# Homo sapiens Dehydrogenase/reductase SDR family member 7C (DHRS7C)

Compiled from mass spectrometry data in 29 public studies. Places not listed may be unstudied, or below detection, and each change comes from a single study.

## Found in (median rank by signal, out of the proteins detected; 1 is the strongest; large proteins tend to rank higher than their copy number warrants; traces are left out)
skeletal muscle [#900 of 2200 (13 studies, middle half 770 to 1100)]
type 2 skeletal muscle fibers [#850 of 1900 (1 study)]
left ventricle [#1800 of 5500 (2 studies)]
muscle-tendon tissue [#1400 of 3000 (1 study)]
heart left ventricle [#2100 of 6800 (2 studies, 1300 to 2800)]
type 1 skeletal muscle fibers [#1100 of 1900 (1 study)]
skeletal muscle fibers [#1200 of 2000 (5 studies, 420 to 1700)]
left atrium [#2400 of 5300 (1 study)]
soleus muscle [#2300 of 4700 (2 studies, 930 to 3600)]
right atrial appendage [#2300 of 3900 (1 study)]
heart [#2700 of 4200 (1 study)]
right atrium [#3100 of 5200 (2 studies, 2800 to 3400)]

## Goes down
non-peripartum cardiomyopathy vs healthy donors — left ventricular myocardium of adult women — 2× (n=4)